PF3D7_1414300 – 60S ribosomal protein L10, putative, Plasmodium falciparum

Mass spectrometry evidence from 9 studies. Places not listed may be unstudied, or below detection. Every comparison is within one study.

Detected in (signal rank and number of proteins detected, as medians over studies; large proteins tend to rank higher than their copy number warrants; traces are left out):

- cultured cells; #94 of 3800 (2 studies, 92 to 95)
- asexual blood stage (Plasmodium falciparum with Homo sapiens); #140 of 5900 (1 study)
- gametocytes; #370 of 4300 (1 study)
- cultured cells (Plasmodium falciparum with Homo sapiens); #700 of 2500 (1 study)
- stage V gametocytes; #1400 of 2300 (1 study)

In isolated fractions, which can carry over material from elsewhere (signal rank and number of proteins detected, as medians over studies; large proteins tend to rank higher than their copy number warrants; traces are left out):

- gametocytes, 25-35% sucrose fraction; #34 of 1600 (1 study)

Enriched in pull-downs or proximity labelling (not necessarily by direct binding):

- PHD2-GFP pull-down vs control beads — GFP-trap pull-downs from nuclear extract of mixed-stage asexual Plasmodium falciparum 3D7 parasites — 4.1× (n=4)
- PF3D7_1225200-GFP pull-down vs control beads — GFP-trap pull-downs from nuclear extract of mixed-stage asexual Plasmodium falciparum 3D7 parasites — 2.3× (n=4)
- Md1-TurboID with biotin vs untagged wild type — streptavidin pull-downs from Plasmodium falciparum NF54 gametocytes — 4.3× (n=3)
- PfSAMS-GFP-BirA pull-down vs wild-type NF54 control pull-down — streptavidin pull-downs from schizont-stage Plasmodium falciparum NF54 parasites cultured in human erythrocytes — 5.4× (n=3)